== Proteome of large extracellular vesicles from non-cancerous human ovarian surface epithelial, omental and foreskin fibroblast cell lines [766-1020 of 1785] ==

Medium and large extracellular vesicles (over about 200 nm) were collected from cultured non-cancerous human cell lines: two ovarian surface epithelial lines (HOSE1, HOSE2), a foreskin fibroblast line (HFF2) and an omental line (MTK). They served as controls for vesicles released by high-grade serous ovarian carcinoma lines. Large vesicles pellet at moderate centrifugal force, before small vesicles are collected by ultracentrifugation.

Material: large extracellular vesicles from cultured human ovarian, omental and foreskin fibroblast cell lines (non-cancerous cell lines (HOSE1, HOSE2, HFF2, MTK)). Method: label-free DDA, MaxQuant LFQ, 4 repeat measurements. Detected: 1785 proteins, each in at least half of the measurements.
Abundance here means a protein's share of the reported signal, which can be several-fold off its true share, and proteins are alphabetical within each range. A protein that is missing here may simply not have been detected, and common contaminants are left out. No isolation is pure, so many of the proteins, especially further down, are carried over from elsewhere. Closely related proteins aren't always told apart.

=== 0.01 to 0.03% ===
gene name	accession	annotated in
ACADVL	P49748	mitochondrion
ACAT2	Q9BWD1	cytoplasm and cytosol
ADGRE5	P48960	cell membrane and secreted
ADSS2	P30520	cytoplasm and mitochondrion
AP1B1	Q10567	Golgi and cytoplasmic vesicle
AP1M1	Q9BXS5	Golgi and cytoplasmic vesicle
AP2M1	Q96CW1	cell membrane and membrane
APMAP	Q9HDC9	membrane
ARHGDIB	P52566	cytoplasm and cytosol
ARSB	P15848	lysosome and cell surface
ASAH1	Q13510	lysosome and secreted
ATIC	P31939	cytoplasm and cytosol
ATL3	Q6DD88	endoplasmic reticulum
ATP2B1	P20020	cell membrane and basolateral cell membrane
C3	P01024	secreted and cell surface
CAB39	Q9Y376	cytoplasm
CAT	P04040	peroxisome
CAVIN2	O95810	cytoplasm and cytosol
CCAR2	Q8N163	nucleus and cytoplasm
CCND1	P24385	nucleus and cytoplasm
CDKN2A	P42771	cytoplasm and nucleus
COL12A1	Q99715	secreted and extracellular space
COL18A1	P39060	secreted and extracellular space
COPB1	P53618	cytoplasm and Golgi
COPG1	Q9Y678	cytoplasm and Golgi
COPZ1	P61923	cytoplasm and Golgi
COX4I1	P13073	mitochondrion
CST3	P01034	secreted
CTSS	P25774	lysosome and secreted
CUL4B	Q13620	cytoplasm and nucleus
DCBLD2	Q96PD2	membrane
DCTN4	Q9UJW0	cytoplasm and cytoskeleton
DDAH2	O95865	cytoplasm and mitochondrion
DIABLO	Q9NR28	mitochondrion and cytoplasm
DKK3	Q9UBP4	secreted
DNAJC10	Q8IXB1	endoplasmic reticulum
EIF2B2	P49770	cytoplasm and cytosol
EIF3D	O15371	cytoplasm
EIF3K	Q9UBQ5	nucleus and cytoplasm
EIF3L	Q9Y262	cytoplasm
EIF3M	Q7L2H7	cytoplasm
ELOC	Q15369	nucleus
ENAH	Q8N8S7	cytoplasm and cytoskeleton
ENO2	P09104	cytoplasm and cell membrane
ESD	P10768	cytoplasm and cytoplasmic vesicle
ESYT1	Q9BSJ8	endoplasmic reticulum and cell membrane
FAH	P16930	
FLOT1	O75955	cell membrane and endosome
G3BP1	Q13283	cytoplasm and cytosol
GALNS	P34059	lysosome
GATD3	P0DPI2	mitochondrion
GLB1	P16278	lysosome and cytoplasm
GLUL	P15104	cytoplasm and cytosol
GYG1	P46976	cytoplasm and nucleus
H2AX/H2AC1	P16104	nucleus and chromosome
HMOX1	P09601	endoplasmic reticulum
HP1BP3	Q5SSJ5	nucleus and chromosome
IARS1	P41252	cytoplasm and cytosol
IMMT	Q16891	mitochondrion
IMPDH2	P12268	cytoplasm and nucleus
IPO7	O95373	cytoplasm and nucleus
ITM2B	Q9Y287	Golgi and cell membrane
KIF11	P52732	cytoplasm and cytoskeleton
KPNA4	O00629	cytoplasm and nucleus
KTN1	Q86UP2	endoplasmic reticulum
LARS1	Q9P2J5	cytoplasm
LASP1	Q14847	cytoplasm and cell cortex
LCP1	P13796	cytoplasm and cytoskeleton
LMAN2	Q12907	endoplasmic reticulum and Golgi
LOXL2	Q9Y4K0	secreted and extracellular space
LRPAP1	P30533	rough endoplasmic reticulum lumen and endoplasmic reticulum
LTA4H	P09960	cytoplasm
LUC7L2	Q9Y383	nucleus and nucleoplasm
MACF1	Q9UPN3	cytoplasm and cytoskeleton
MAGOHB	Q96A72	nucleus
MAN2B1	O00754	lysosome
MAPK1	P28482	cytoplasm and cytoskeleton
MAPRE1	Q15691	cytoplasm and cytoskeleton
MCAM	P43121	membrane
MCFD2	Q8NI22	endoplasmic reticulum and Golgi
ME2	P23368	mitochondrion
MIA3	Q5JRA6	endoplasmic reticulum
MYO1B	O43795	
MYO1C	O00159	cytoplasm and nucleus
NAP1L4	Q99733	nucleus and cytoplasm
NAPA	P54920	cell membrane
NID1	P14543	secreted and extracellular space
NNMT	P40261	cytoplasm
PACSIN2	Q9UNF0	cytoplasm and cytoskeleton
PAFAH1B3	Q15102	cytoplasm
PARP4	Q9UKK3	cytoplasm and nucleus
PARVA	Q9NVD7	cell junction and focal adhesion
PCDHGC3	Q9UN70	cell membrane
PDCD6	O75340	endoplasmic reticulum and cytoplasmic vesicle
PFKP	Q01813	cytoplasm
PICALM	Q13492	cell membrane and membrane
PITPNB	P48739	Golgi and endoplasmic reticulum
PITRM1	Q5JRX3	mitochondrion
PLXNA1	Q9UIW2	cell membrane
POFUT2	Q9Y2G5	endoplasmic reticulum and Golgi
PPP1CB	P62140	cytoplasm and nucleus
PPP3CA	Q08209	cytoplasm and cell membrane
PRKDC	P78527	nucleus and nucleolus
PRPF19	Q9UMS4	nucleus and nucleoplasm
PSMC1	P62191	cytoplasm and nucleus
PSMC2	P35998	cytoplasm
PSMC4	P43686	cytoplasm and nucleus
PSMC5	P62195	cytoplasm and nucleus
PSMD11	O00231	nucleus and cytoplasm
PSMD12	O00232	
PSMD13	Q9UNM6	
PSMD14	O00487	
PSMD6	Q15008	
PSMD7	P51665	
PTGES3	Q15185	cytoplasm
PTTG1IP	P53801	membrane and cytoplasm
PURA	Q00577	nucleus
PURB	Q96QR8	nucleus
RAD23B	P54727	nucleus and cytoplasm
RBBP4	Q09028	nucleus and chromosome
RBMX	P38159	nucleus
RPA3	P35244	nucleus
RPS15	P62841	cytoplasm
RRAS	P10301	cell membrane
S100A13	Q99584	cytoplasm and secreted
S100A16	Q96FQ6	nucleus and nucleolus
SAE1	Q9UBE0	nucleus
SDHB	P21912	mitochondrion
SKP1	P63208	
SLC39A14	Q15043	cell membrane and apical cell membrane
SND1	Q7KZF4	cytoplasm and nucleus
SNU13	P55769	nucleus and nucleolus
SRP14	P37108	cytoplasm
ST13/ST13P4/ST13P5	P50502	cytoplasm
STOML2	Q9UJZ1	cell membrane and mitochondrion
STX12	Q86Y82	endosome membrane and Golgi
TMSB4X	P62328	cytoplasm and cytoskeleton
TNFRSF10B	O14763	membrane
TP53I3	Q53FA7	
TPR	P12270	nucleus and nuclear pore complex
TUBB3	Q13509	cytoplasm and cytoskeleton
U2AF2	P26368	nucleus
UBE2V1	Q13404	nucleus
UQCRC1	P31930	mitochondrion
UROD	P06132	cytoplasm and cytosol
VBP1	P61758	cytoplasm and nucleus
WNT5A	P41221	secreted and extracellular space
YARS1	P54577	cytoplasm and nucleus

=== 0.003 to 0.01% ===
gene	protein id	annotated in
ABRACL	Q9P1F3	
AIMP2	Q13155	cytoplasm and cytosol
AK2	P54819	mitochondrion
ATP2A2	P16615	endoplasmic reticulum and sarcoplasmic reticulum membrane
ATP5MF	P56134	mitochondrion
ATP5PB	P24539	mitochondrion
ATP6V1D	Q9Y5K8	membrane and cytoplasmic vesicle
BAG2	O95816	
BAX	Q07812	mitochondrion and cytoplasm
CAD	P27708	cytoplasm and nucleus
CEMIP	Q8WUJ3	nucleus and cytoplasm
CHP1	Q99653	nucleus and cytoplasm
CLEC11A	Q9Y240	cytoplasm and secreted
CNN3	Q15417	
COL4A1	P02462	secreted and extracellular space
COL4A2	P08572	secreted and extracellular space
COL7A1	Q02388	secreted and extracellular space
COMT	P21964	cytoplasm and cell membrane
COPS4	Q9BT78	cytoplasm and nucleus
COPS7B	Q9H9Q2	cytoplasm and nucleus
CRK	P46108	cytoplasm and cell membrane
CSTB	P04080	cytoplasm and nucleus
CTPS1	P17812	cytoplasm and cytosol
DDX39B	Q13838	nucleus and cytoplasm
DDX3X/DDX3Y	O00571	cell membrane and nucleus
DEK	P35659	nucleus
DNAJA1	P31689	membrane and cytoplasm
DNM1L	O00429	cytoplasm and cytosol
DNPEP	Q9ULA0	cytoplasm
EEA1	Q15075	cytoplasm and early endosome membrane
EIF4G1	Q04637	cytoplasm and nucleus
EIF6	P56537	cytoplasm and nucleus
EPHX1	P07099	microsome membrane and endoplasmic reticulum
FAM3C	Q92520	secreted and cytoplasmic vesicle
FARSA	Q9Y285	cytoplasm
FAT1	Q14517	cell membrane and nucleus
GLOD4	Q9HC38	mitochondrion
GNAQ	P50148	cell membrane and Golgi
GNPDA2	Q8TDQ7	cytoplasm
GSTM3	P21266	cytoplasm
GUSB	P08236	lysosome
HDGF	P51858	nucleus and cytoplasm
HEBP1	Q9NRV9	cytoplasm
HEBP2	Q9Y5Z4	cytoplasm and mitochondrion
HIBADH	P31937	mitochondrion
HINT1	P49773	cytoplasm and nucleus
HNRNPAB	Q99729	nucleus and cytoplasm
HNRNPH3	P31942	nucleus
HNRNPL	P14866	nucleus and nucleoplasm
HNRNPR	O43390	nucleus and microsome
HNRNPUL2	Q1KMD3	nucleus
IFI16	Q16666	nucleus and cytoplasm
KYAT3	Q6YP21	
LAMTOR1	Q6IAA8	lysosome and late endosome membrane
LAMTOR2	Q9Y2Q5	late endosome membrane and lysosome
MAT2B	Q9NZL9	
MINPP1	Q9UNW1	endoplasmic reticulum and secreted
MYL3/MYL1	P08590	
NAGA	P17050	lysosome
NARS1	O43776	cytoplasm
NAXE	Q8NCW5	mitochondrion and secreted
NCAM1	P13591	cell membrane and secreted
NECTIN2	Q92692	cell membrane
NENF	Q9UMX5	secreted and extracellular space
NIF3L1	Q9GZT8	cytoplasm and nucleus
NONO	Q15233	nucleus and nucleolus
NRP2	O60462	membrane and secreted
NUDT21	O43809	nucleus and cytoplasm
OGDH	Q02218	mitochondrion and nucleus
P3H3	Q8IVL6	endoplasmic reticulum
PA2G4	Q9UQ80	cytoplasm and nucleus
PALLD	Q8WX93	cytoplasm and cytoskeleton
PCK2	Q16822	mitochondrion
PCMT1	P22061	cytoplasm and cytosol
PCYOX1	Q9UHG3	lysosome
PFDN5	Q99471	nucleus and cytoplasm
PGRMC2	O15173	membrane and nucleus
PML	P29590	nucleus and nucleoplasm
PPP1R7	Q15435	nucleus
PRNP	P04156	cell membrane and Golgi
PTMA	P06454	nucleus
PYGB	P11216	
RBM39	Q14498	nucleus
RFTN1	Q14699	cell membrane and cytoplasm
RHOC	P08134	cell membrane and cleavage furrow
RNPEP	Q9H4A4	secreted
RPL26/RPL26L1	P61254	cytoplasm
RPS28	P62857	cytoplasm and cytosol
SDF2	Q99470	secreted
SERPINB8	P50452	cytoplasm
SF3B2	Q13435	nucleus
SF3B4	Q15427	nucleus
SH3BGRL	O75368	cytoplasm and cytosol
SNRPB2	P08579	nucleus
STX4	Q12846	cell membrane and cell projection
STX7	O15400	early endosome membrane
SURF4	O15260	endoplasmic reticulum and Golgi
TAOK3	Q9H2K8	cytoplasm and cell membrane
TMED7	Q9Y3B3	endoplasmic reticulum and Golgi
TMEM43	Q9BTV4	endoplasmic reticulum and nucleus
TMOD3	Q9NYL9	cytoplasm and cytoskeleton
TMPO	P42166	nucleus and chromosome
TRA2B	P62995	nucleus
TXNL1	O43396	cytoplasm and nucleus
UQCRC2	P22695	mitochondrion
VAPA	Q9P0L0	endoplasmic reticulum and cell membrane
VASP	P50552	cytoplasm and cytoskeleton